**szrd1 SUZ RNA-binding domain-containing, Danio rerio**

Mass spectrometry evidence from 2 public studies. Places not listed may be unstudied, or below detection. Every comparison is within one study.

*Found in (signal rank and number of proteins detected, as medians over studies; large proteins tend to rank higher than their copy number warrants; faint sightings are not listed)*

embryo	rank 3300 of 7700 (1 study)
ventricle	rank 3300 of 5000 (1 study)
atrium	rank 3600 of 5300 (1 study)